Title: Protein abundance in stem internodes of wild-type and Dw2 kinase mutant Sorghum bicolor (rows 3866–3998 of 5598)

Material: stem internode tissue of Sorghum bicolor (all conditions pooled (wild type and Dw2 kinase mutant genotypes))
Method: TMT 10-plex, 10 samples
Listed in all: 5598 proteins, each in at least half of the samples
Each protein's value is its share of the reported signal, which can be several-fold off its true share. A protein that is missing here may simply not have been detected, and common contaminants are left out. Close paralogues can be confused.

{"gene or accession": "Sobic.010G097600.1", "name": "", "abundance (ppm)": 29}
{"gene or accession": "Sobic.007G117100.1", "name": "Arabidopsis nuclear factor Y, subunit B13 Rice histone-like transcription factor and archaeal histone, putative, expressed", "abundance (ppm)": 29}
{"gene or accession": "Sobic.009G037800.3", "name": "Arabidopsis Phosphoglycerate mutase family protein Rice phosphoglycerate mutase, putative, expressed", "abundance (ppm)": 29}
{"gene or accession": "Sobic.006G093900.1", "name": "Arabidopsis RmlC-like cupins superfamily protein Rice enzyme of the cupin superfamily protein, putative, expressed", "abundance (ppm)": 29}
{"gene or accession": "Sobic.004G083200.1", "name": "Arabidopsis TPX2 (targeting protein for Xklp2) protein family Rice targeting protein for Xklp2, putative, expressed", "abundance (ppm)": 29}
{"gene or accession": "Sobic.010G194200.1", "name": "Arabidopsis Rice expressed protein", "abundance (ppm)": 29}
{"gene or accession": "Sobic.006G097200.1", "name": "Arabidopsis ChaC-like family protein Rice cation transport regulator-like protein 1, putative, expressed", "abundance (ppm)": 29}
{"gene or accession": "Sobic.004G018100.1", "name": "Arabidopsis glutamate tRNA synthetase Rice glutamyl-tRNA synthetase, putative, expressed", "abundance (ppm)": 29}
{"gene or accession": "Sobic.002G400200.1", "name": "Arabidopsis HSP20-like chaperones superfamily protein Rice CS domain containing protein, putative, expressed", "abundance (ppm)": 29}
{"gene or accession": "Sobic.009G117200.2", "name": "Arabidopsis Rice expressed protein", "abundance (ppm)": 29}
{"gene or accession": "Sobic.001G203500.6", "name": "Arabidopsis Tetratricopeptide repeat (TPR)-like superfamily protein Rice pentatricopeptide, putative, expressed", "abundance (ppm)": 29}
{"gene or accession": "Sobic.010G073200.1", "name": "Arabidopsis Nucleolar GTP-binding protein Rice nucleolar GTP-binding protein 1, putative, expressed", "abundance (ppm)": 29}
{"gene or accession": "Sobic.002G398800.1", "name": "Arabidopsis BSD domain-containing protein Rice BSD domain-containing protein, putative, expressed", "abundance (ppm)": 29}
{"gene or accession": "Sobic.002G242000.1", "name": "Arabidopsis photosystem I subunit G Rice photosystem I reaction center subunit, chloroplast precursor, putative, expressed", "abundance (ppm)": 29}
{"gene or accession": "Sobic.003G324700.1", "name": "Arabidopsis Rice expressed protein", "abundance (ppm)": 29}
{"gene or accession": "Sobic.003G381900.1", "name": "Arabidopsis Nucleotide-diphospho-sugar transferases superfamily protein Rice 2-C-methyl-D-erythritol 4-phosphate cytidylyltransferase, putative, expressed", "abundance (ppm)": 29}
{"gene or accession": "Sobic.001G483200.3", "name": "Arabidopsis CTC-interacting domain 7 Rice ataxin-2 C-terminal region family protein, expressed", "abundance (ppm)": 29}
{"gene or accession": "Sobic.002G274700.3", "name": "Arabidopsis galacturonosyltransferase 1 Rice glycosyl transferase family 8, putative, expressed", "abundance (ppm)": 29}
{"gene or accession": "Sobic.008G073600.2", "name": "Arabidopsis alfin-like 6 Rice PHD finger protein, putative, expressed", "abundance (ppm)": 29}
{"gene or accession": "Sobic.006G114700.1", "name": "Arabidopsis phosphofructokinase 2 Rice phosphofructokinase, putative, expressed", "abundance (ppm)": 29}
{"gene or accession": "Sobic.009G201600.1", "name": "Arabidopsis YebC-related Rice conserved uncharacterized protein, putative, expressed", "abundance (ppm)": 29}
{"gene or accession": "Sobic.005G152000.1", "name": "Arabidopsis Tyrosine transaminase family protein Rice aminotransferase, classes I and II, domain containing protein, expressed", "abundance (ppm)": 29}
{"gene or accession": "Sobic.010G083400.1", "name": "Arabidopsis alpha/beta-Hydrolases superfamily protein Rice gibberellin receptor GID1L2, putative, expressed", "abundance (ppm)": 29}
{"gene or accession": "Sobic.003G342600.5", "name": "Arabidopsis Protein of unknown function (DUF640) Rice DUF640 domain containing protein, putative, expressed", "abundance (ppm)": 29}
{"gene or accession": "Sobic.009G213200.2", "name": "Arabidopsis glutamine-rich protein 23 Rice PPR repeat domain containing protein, putative, expressed", "abundance (ppm)": 29}
{"gene or accession": "Sobic.001G070500.1", "name": "Arabidopsis photosystem I subunit F Rice photosystem I reaction center subunit III, chloroplast precursor, putative, expressed", "abundance (ppm)": 29}
{"gene or accession": "Sobic.010G211500.1", "name": "Arabidopsis DNA/RNA polymerases superfamily protein Rice DNA-directed RNA polymerase 3A, chloroplast precursor, putative, expressed", "abundance (ppm)": 28}
{"gene or accession": "Sobic.002G136600.1", "name": "Arabidopsis Rice expressed protein", "abundance (ppm)": 28}
{"gene or accession": "Sobic.002G116200.2", "name": "Arabidopsis P-loop containing nucleoside triphosphate hydrolases superfamily protein Rice adenylate kinase isoenzyme 6, putative, expressed", "abundance (ppm)": 28}
{"gene or accession": "Sobic.002G376600.2", "name": "Arabidopsis Plant protein of unknown function (DUF827) Rice paramyosin, putative, expressed", "abundance (ppm)": 28}
{"gene or accession": "Sobic.005G018400.1", "name": "Arabidopsis NB-ARC domain-containing disease resistance protein Rice NB-ARC domain containing protein, expressed", "abundance (ppm)": 28}
{"gene or accession": "Sobic.003G117700.1", "name": "Arabidopsis Zinc finger C-x8-C-x5-C-x3-H type family protein Rice zinc finger C-x8-C-x5-C-x3-H type family protein, expressed", "abundance (ppm)": 28}
{"gene or accession": "Sobic.006G118400.1", "name": "Arabidopsis 2-oxoglutarate (2OG) and Fe(II)-dependent oxygenase superfamily protein Rice gibberellin 20 oxidase 2, putative, expressed", "abundance (ppm)": 28}
{"gene or accession": "Sobic.001G127200.1", "name": "Arabidopsis CCCH-type zinc finger protein with ARM repeat domain Rice zinc finger family protein, putative, expressed", "abundance (ppm)": 28}
{"gene or accession": "Sobic.004G006600.7", "name": "Arabidopsis Transcription factor jumonji (jmjC) domain-containing protein Rice transcription factor jumonji, putative, expressed", "abundance (ppm)": 28}
{"gene or accession": "Sobic.004G246500.1", "name": "Arabidopsis microtubule-associated proteins 70-2 Rice ATMAP70 protein, putative, expressed", "abundance (ppm)": 28}
{"gene or accession": "Sobic.010G153900.3", "name": "Arabidopsis spermidine synthase 3 Rice spermidine synthase, putative, expressed", "abundance (ppm)": 28}
{"gene or accession": "Sobic.004G357600.1", "name": "Arabidopsis sucrose synthase 6 Rice sucrose synthase, putative, expressed", "abundance (ppm)": 28}
{"gene or accession": "Sobic.002G403200.1", "name": "Arabidopsis ankyrin repeat family protein Rice ankyrin repeat domain containing protein, putative, expressed", "abundance (ppm)": 28}
{"gene or accession": "Sobic.004G040600.1", "name": "Arabidopsis Pyridoxamine 5\\-phosphate oxidase family protein Rice pyridoxamine 5\\-phosphate oxidase family protein, putative, expressed", "abundance (ppm)": 28}
{"gene or accession": "Sobic.008G135300.1", "name": "Arabidopsis Pathogenesis-related thaumatin superfamily protein Rice thaumatin family domain containing protein, expressed", "abundance (ppm)": 28}
{"gene or accession": "Sobic.001G084900.1", "name": "Arabidopsis Rice expressed protein", "abundance (ppm)": 28}
{"gene or accession": "Sobic.006G126100.1", "name": "Arabidopsis Protein phosphatase 2A regulatory B subunit family protein Rice transposon protein, putative, unclassified, expressed", "abundance (ppm)": 28}
{"gene or accession": "Sobic.004G353300.1", "name": "Arabidopsis O-fucosyltransferase family protein Rice growth regulator related protein, putative, expressed", "abundance (ppm)": 28}
{"gene or accession": "Sobic.008G112600.2", "name": "Arabidopsis guanylate kinase Rice guanylate kinase, putative, expressed", "abundance (ppm)": 28}
{"gene or accession": "Sobic.010G072800.3", "name": "Arabidopsis ARM repeat superfamily protein Rice exportin-7-A, putative, expressed", "abundance (ppm)": 28}
{"gene or accession": "Sobic.002G295900.1", "name": "Arabidopsis S15/NS1, RNA-binding protein Rice ribosomal protein S15 containing protein, expressed", "abundance (ppm)": 28}
{"gene or accession": "Sobic.001G509800.2", "name": "Arabidopsis plasmodesmata-located protein 3 Rice cysteine-rich repeat secretory protein precursor, putative, expressed", "abundance (ppm)": 28}
{"gene or accession": "Sobic.008G011600.1", "name": "Arabidopsis Ubiquitin-like superfamily protein Rice ubiquitin-like protein 5, putative, expressed", "abundance (ppm)": 28}
{"gene or accession": "Sobic.001G151600.1", "name": "Arabidopsis RHOMBOID-like protein 15 Rice OsRhmbd9 - Putative Rhomboid homologue, expressed", "abundance (ppm)": 28}
{"gene or accession": "Sobic.003G389000.1", "name": "Arabidopsis beta glucosidase 42 Rice Os1bglu4 - beta-glucosidase-like protein without signal sequence, expressed", "abundance (ppm)": 28}
{"gene or accession": "Sobic.003G368800.3", "name": "Arabidopsis Rice expressed protein", "abundance (ppm)": 28}
{"gene or accession": "Sobic.006G214400.1", "name": "Arabidopsis Trypsin family protein Rice peptidase, trypsin-like serine and cysteine proteases, putative, expressed", "abundance (ppm)": 28}
{"gene or accession": "Sobic.001G432200.2", "name": "Arabidopsis Rho GTPase activation protein (RhoGAP) with PH domain Rice pleckstrin homology domain-containing protein-related taxo, putative, expressed", "abundance (ppm)": 28}
{"gene or accession": "Sobic.007G209100.1", "name": "Arabidopsis Rice expressed protein", "abundance (ppm)": 28}
{"gene or accession": "Sobic.004G092400.1", "name": "Arabidopsis CLP-similar protein 3 Rice pre-mRNA cleavage complex II protein Clp1, putative, expressed", "abundance (ppm)": 28}
{"gene or accession": "Sobic.003G369200.2", "name": "Arabidopsis DNA-directed DNA polymerases Rice POLA1 - Putative DNA polymerase alpha catalytic subunit, expressed", "abundance (ppm)": 28}
{"gene or accession": "Sobic.006G186700.1", "name": "Arabidopsis histone H1-3 Rice histone H1, putative, expressed", "abundance (ppm)": 28}
{"gene or accession": "Sobic.001G028100.2", "name": "Arabidopsis DEAD box RNA helicase (RH3) Rice DEAD-box ATP-dependent RNA helicase 3, putative, expressed", "abundance (ppm)": 28}
{"gene or accession": "Sobic.002G363200.2", "name": "Arabidopsis Saccharopine dehydrogenase Rice saccharopine dehydrogenase, putative, expressed", "abundance (ppm)": 28}
{"gene or accession": "Sobic.010G185400.1", "name": "Arabidopsis protein phosphatase 2A subunit A2 Rice HEAT repeat family protein, putative, expressed", "abundance (ppm)": 28}
{"gene or accession": "Sobic.002G204400.1", "name": "Arabidopsis P-loop containing nucleoside triphosphate hydrolases superfamily protein Rice kinesin motor protein-related, putative, expressed", "abundance (ppm)": 28}
{"gene or accession": "Sobic.010G039800.1", "name": "Arabidopsis Rice expressed protein", "abundance (ppm)": 28}
{"gene or accession": "Sobic.010G277400.1", "name": "Arabidopsis Gibberellin-regulated family protein Rice GASR8 - Gibberellin-regulated GASA/GAST/Snakin family protein precursor, expressed", "abundance (ppm)": 28}
{"gene or accession": "Sobic.002G280900.1", "name": "Arabidopsis winged-helix DNA-binding transcription factor family protein Rice la domain containing protein, putative, expressed", "abundance (ppm)": 28}
{"gene or accession": "Sobic.001G124400.1", "name": "Arabidopsis Rice expressed protein", "abundance (ppm)": 28}
{"gene or accession": "Sobic.001G461300.2", "name": "Arabidopsis glutamine-rich protein 23 Rice PPR repeat domain containing protein, putative, expressed", "abundance (ppm)": 28}
{"gene or accession": "Sobic.001G484200.3", "name": "Arabidopsis G protein alpha subunit 1 Rice G-protein alpha subunit, putative, expressed", "abundance (ppm)": 28}
{"gene or accession": "Sobic.010G261100.1", "name": "", "abundance (ppm)": 28}
{"gene or accession": "Sobic.010G146800.1", "name": "Arabidopsis Rice expressed protein", "abundance (ppm)": 28}
{"gene or accession": "Sobic.010G146600.2", "name": "Arabidopsis CDK-activating kinase 1AT Rice cyclin-dependent kinase F-1, putative, expressed", "abundance (ppm)": 28}
{"gene or accession": "Sobic.004G108100.1", "name": "Arabidopsis sodium/calcium exchanger family protein / calcium-binding EF hand family protein Rice calcium-binding EF hand family protein, putative, expressed", "abundance (ppm)": 28}
{"gene or accession": "Sobic.009G062000.1", "name": "Arabidopsis NADH-ubiquinone oxidoreductase B8 subunit, putative Rice ribosomal protein L51, putative, expressed", "abundance (ppm)": 28}
{"gene or accession": "Sobic.004G256300.4", "name": "Arabidopsis RNA polymerase II, Rpb4, core protein Rice RNA polymerase Rpb4, putative, expressed", "abundance (ppm)": 28}
{"gene or accession": "Sobic.004G006200.5", "name": "Arabidopsis ferrochelatase 1 Rice ferrochelatase-2, chloroplast precursor, putative, expressed", "abundance (ppm)": 28}
{"gene or accession": "Sobic.001G098400.1", "name": "Arabidopsis ubiquitin-protein ligases Rice expressed protein", "abundance (ppm)": 28}
{"gene or accession": "Sobic.004G214200.1", "name": "Arabidopsis Rice expressed protein", "abundance (ppm)": 28}
{"gene or accession": "Sobic.001G530600.1", "name": "Arabidopsis cell division control 2 Rice cyclin-dependent kinase A-1, putative, expressed", "abundance (ppm)": 28}
{"gene or accession": "Sobic.003G386600.1", "name": "Arabidopsis calreticulin 3 Rice calreticulin precursor protein, putative, expressed", "abundance (ppm)": 28}
{"gene or accession": "Sobic.001G212600.1", "name": "Arabidopsis S-adenosyl-L-methionine-dependent methyltransferases superfamily protein Rice a_IG002N01.7, putative, expressed", "abundance (ppm)": 28}
{"gene or accession": "Sobic.002G374200.2", "name": "Arabidopsis RNA polymerases M/15 Kd subunit Rice DNA-directed RNA polymerase II subunit RPB9, putative, expressed", "abundance (ppm)": 28}
{"gene or accession": "Sobic.006G250300.1", "name": "Arabidopsis Eukaryotic release factor 1 (eRF1) family protein Rice pelota, putative, expressed", "abundance (ppm)": 27}
{"gene or accession": "Sobic.007G207900.2", "name": "Arabidopsis AT hook motif DNA-binding family protein Rice AT hook motif domain containing protein, expressed", "abundance (ppm)": 27}
{"gene or accession": "Sobic.008G039600.1", "name": "Arabidopsis chloroplast signal recognition particle 54 kDa subunit Rice signal recognition particle 54 kDa protein, putative, expressed", "abundance (ppm)": 27}
{"gene or accession": "Sobic.004G115600.2", "name": "Arabidopsis HMG (high mobility group) box protein Rice HMG1/2, putative, expressed", "abundance (ppm)": 27}
{"gene or accession": "Sobic.002G200100.1", "name": "Arabidopsis transcription regulators", "abundance (ppm)": 27}
{"gene or accession": "Sobic.004G339000.1", "name": "Arabidopsis Ypt/Rab-GAP domain of gyp1p superfamily protein Rice TBC domain containing protein, expressed", "abundance (ppm)": 27}
{"gene or accession": "Sobic.001G299700.2", "name": "Arabidopsis transcription regulators Rice CCR4-Not complex component, Not1domain containing protein, expressed", "abundance (ppm)": 27}
{"gene or accession": "Sobic.010G106200.1", "name": "Arabidopsis Signal recognition particle, SRP9/SRP14 subunit Rice signal recognition particle 9 kDa protein, putative, expressed", "abundance (ppm)": 27}
{"gene or accession": "Sobic.001G281100.2", "name": "Arabidopsis ENHANCED DISEASE RESISTANCE 2 Rice START domain containing protein, expressed", "abundance (ppm)": 27}
{"gene or accession": "Sobic.004G115800.3", "name": "Arabidopsis Sec20 family protein Rice sec20 domain containing protein, expressed", "abundance (ppm)": 27}
{"gene or accession": "Sobic.005G110409.1", "name": "Arabidopsis Ubiquitin-like superfamily protein Rice UBX domain-containing protein, putative, expressed", "abundance (ppm)": 27}
{"gene or accession": "Sobic.010G106100.1", "name": "Arabidopsis glycosyl hydrolase 9B1 Rice endoglucanase, putative, expressed", "abundance (ppm)": 27}
{"gene or accession": "Sobic.002G327500.1", "name": "Arabidopsis cysteine-rich RLK (RECEPTOR-like protein kinase) 10 Rice TKL_IRAK_DUF26-lc.10 - DUF26 kinases have homology to DUF26 containing loci, expressed", "abundance (ppm)": 27}
{"gene or accession": "Sobic.001G149700.1", "name": "Arabidopsis membrin 11 Rice vesicle transport v-SNARE protein, putative, expressed", "abundance (ppm)": 27}
{"gene or accession": "Sobic.003G379200.1", "name": "Arabidopsis wound-responsive family protein Rice wound-responsive family protein, putative, expressed", "abundance (ppm)": 27}
{"gene or accession": "Sobic.006G027101.1", "name": "Arabidopsis tRNA synthetase class I (I, L, M and V) family protein Rice tRNA synthetase class I, putative, expressed", "abundance (ppm)": 27}
{"gene or accession": "Sobic.002G016400.2", "name": "Arabidopsis SKU5 similar 17 Rice L-ascorbate oxidase homolog precursor, putative, expressed", "abundance (ppm)": 27}
{"gene or accession": "Sobic.010G071300.1", "name": "Arabidopsis Plant invertase/pectin methylesterase inhibitor superfamily Rice pectinesterase, putative, expressed", "abundance (ppm)": 27}
{"gene or accession": "Sobic.004G316800.1", "name": "Arabidopsis replication protein A 1A Rice RPA1A - Putative single-stranded DNA binding complex subunit 1, expressed", "abundance (ppm)": 27}
{"gene or accession": "Sobic.007G155700.1", "name": "Arabidopsis P-loop containing nucleoside triphosphate hydrolases superfamily protein Rice DEAD-box ATP-dependent RNA helicase, putative, expressed", "abundance (ppm)": 27}
{"gene or accession": "Sobic.004G231800.1", "name": "Arabidopsis Ribosomal L29 family protein Rice ribosomal protein L29, putative, expressed", "abundance (ppm)": 27}
{"gene or accession": "Sobic.001G013000.3", "name": "Arabidopsis RPM1 interacting protein 4 Rice nitrate-induced NOI protein, expressed", "abundance (ppm)": 27}
{"gene or accession": "Sobic.009G053900.1", "name": "Arabidopsis ubiquitin protein ligase 6 Rice HECT-domain domain containing protein, expressed", "abundance (ppm)": 27}
{"gene or accession": "Sobic.010G020200.1", "name": "Arabidopsis pathogenesis-related gene 1 Rice SCP-like extracellular protein, expressed", "abundance (ppm)": 27}
{"gene or accession": "Sobic.001G488100.1", "name": "Arabidopsis SUPPRESSOR OF AUXIN RESISTANCE 3 Rice OsNucAP1 - Putative Nucleoporin Autopeptidase homologue, expressed", "abundance (ppm)": 27}
{"gene or accession": "Sobic.009G244700.1", "name": "Arabidopsis auxin-like 1 protein Rice dnaJ domain containing protein, expressed", "abundance (ppm)": 27}
{"gene or accession": "Sobic.003G103300.1", "name": "Arabidopsis 1-deoxy-D-xylulose 5-phosphate reductoisomerase Rice 1-deoxy-D-xylulose 5-phosphate reductoisomerase, chloroplast precursor, putative, expressed", "abundance (ppm)": 27}
{"gene or accession": "Sobic.003G197000.3", "name": "Arabidopsis alpha/beta-Hydrolases superfamily protein Rice esterase, putative, expressed", "abundance (ppm)": 27}
{"gene or accession": "Sobic.002G320700.1", "name": "Arabidopsis Ankyrin repeat family protein Rice expressed protein", "abundance (ppm)": 27}
{"gene or accession": "Sobic.009G069000.1", "name": "", "abundance (ppm)": 27}
{"gene or accession": "Sobic.001G111150.2", "name": "Arabidopsis peptide transporter 2 Rice peptide transporter PTR2, putative, expressed", "abundance (ppm)": 27}
{"gene or accession": "Sobic.003G186900.4", "name": "Arabidopsis DEAD/DEAH box RNA helicase family protein Rice DEAD-box ATP-dependent RNA helicase, putative, expressed", "abundance (ppm)": 27}
{"gene or accession": "Sobic.006G131200.2", "name": "Arabidopsis nuclear RNA polymerase C1 Rice DNA-directed RNA polymerase III subunit RPC1, putative, expressed", "abundance (ppm)": 27}
{"gene or accession": "Sobic.009G135600.1", "name": "Arabidopsis Ubiquitin-associated/translation elongation factor EF1B protein Rice UBA/TS-N domain containing protein, expressed", "abundance (ppm)": 27}
{"gene or accession": "Sobic.008G137600.1", "name": "Arabidopsis SC35-like splicing factor 30 Rice RNA recognition motif containing protein, expressed", "abundance (ppm)": 27}
{"gene or accession": "Sobic.010G246400.1", "name": "Arabidopsis Xyloglucan endotransglucosylase/hydrolase family protein Rice glycosyl hydrolases family 16, putative, expressed", "abundance (ppm)": 27}
{"gene or accession": "Sobic.002G262100.1", "name": "Arabidopsis DEA(D/H)-box RNA helicase family protein Rice DEAD-box ATP-dependent RNA helicase, putative, expressed", "abundance (ppm)": 27}
{"gene or accession": "Sobic.007G035700.1", "name": "Arabidopsis NAD(P)H dehydrogenase B2 Rice external NADH-ubiquinone oxidoreductase 1, mitochondrial precursor, putative, expressed", "abundance (ppm)": 27}
{"gene or accession": "Sobic.004G011000.1", "name": "Arabidopsis Rice expressed protein", "abundance (ppm)": 27}
{"gene or accession": "Sobic.004G272700.1", "name": "Arabidopsis 4-coumarate:CoA ligase 3 Rice AMP-binding domain containing protein, expressed", "abundance (ppm)": 27}
{"gene or accession": "Sobic.009G235200.1", "name": "Arabidopsis FtsJ-like methyltransferase family protein Rice ribosomal RNA large subunit methyltransferase J, putative, expressed", "abundance (ppm)": 27}
{"gene or accession": "Sobic.003G241800.7", "name": "Arabidopsis Rice transposon protein, putative, CACTA, En/Spm sub-class, expressed", "abundance (ppm)": 26}
{"gene or accession": "Sobic.009G059400.1", "name": "Arabidopsis Rice expressed protein", "abundance (ppm)": 26}
{"gene or accession": "Sobic.001G408300.1", "name": "Arabidopsis Rice expressed protein", "abundance (ppm)": 26}
{"gene or accession": "Sobic.007G195400.2", "name": "Arabidopsis SMAD/FHA domain-containing protein Rice FHA domain containing protein, putative, expressed", "abundance (ppm)": 26}
{"gene or accession": "Sobic.009G194801.1", "name": "Arabidopsis Rice expressed protein", "abundance (ppm)": 26}
{"gene or accession": "Sobic.002G112700.1", "name": "Arabidopsis carbon-nitrogen hydrolase family protein Rice glutamine-dependent NAD, putative, expressed", "abundance (ppm)": 26}
{"gene or accession": "Sobic.003G115400.1", "name": "Arabidopsis Nucleic acid-binding, OB-fold-like protein Rice RPA3 - Putative single-stranded DNA binding complex subunit 3, expressed", "abundance (ppm)": 26}
{"gene or accession": "Sobic.010G249500.3", "name": "Arabidopsis mitogen-activated protein kinase 1 Rice CGMC_MAPKCMGC_2_SLT2y_ERK.2 - CGMC includes CDA, MAPK, GSK3, and CLKC kinases, expressed", "abundance (ppm)": 26}
{"gene or accession": "Sobic.009G213900.1", "name": "Arabidopsis glycosyltransferase family protein 47 Rice exostosin, putative, expressed", "abundance (ppm)": 26}
{"gene or accession": "Sobic.009G066400.4", "name": "Arabidopsis MAR binding filament-like protein 1 Rice MAR-binding filament-like protein 1, putative, expressed", "abundance (ppm)": 26}
{"gene or accession": "Sobic.006G259900.1", "name": "Arabidopsis Reticulon family protein Rice reticulon domain containing protein, putative, expressed", "abundance (ppm)": 26}